Title: Saccharomyces cerevisiae Uncharacterized protein YLR283W, mitochondrial (YLR283W)

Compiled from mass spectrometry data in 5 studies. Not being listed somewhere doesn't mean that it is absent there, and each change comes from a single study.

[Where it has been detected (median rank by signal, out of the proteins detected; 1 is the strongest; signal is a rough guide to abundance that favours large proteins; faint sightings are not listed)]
  cultured cells  rank 2500 of 4800 (2 studies, 2400 to 2600)

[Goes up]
  oleate vs glucose as carbon source [whole cells of Saccharomyces cerevisiae strain BY4741]: 1.7-fold (n=4)

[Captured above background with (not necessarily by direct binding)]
  V5-tagged fmp-named bait pull-down vs empty vector pull-down [anti-V5 pull-downs from mitochondria of yeast deletion strains (first bait-gene pair, fmp-named)]: 750-fold (n=3)
  Phb2-FLAG pull-down vs untagged wild-type control, LDS elution [anti-FLAG pull-downs from lysed mitochondria of Saccharomyces cerevisiae]: 28-fold (n=3)